Title: Adenosylhomocysteinase (I79_023374) in Cricetulus griseus [G3IHR8]

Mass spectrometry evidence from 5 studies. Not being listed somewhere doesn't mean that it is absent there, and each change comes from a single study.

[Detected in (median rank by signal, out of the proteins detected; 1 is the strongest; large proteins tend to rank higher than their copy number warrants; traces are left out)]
- CHO-K1 cells; rank 530 of 3700 (4 studies, 280 to 800)
- CHO-K1GS cells; rank 2000 of 4700 (1 study)

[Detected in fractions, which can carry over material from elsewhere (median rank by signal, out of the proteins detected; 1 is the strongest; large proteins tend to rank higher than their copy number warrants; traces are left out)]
- CHO cells, subcellular fractions pooled; rank 920 of 4600 (1 study)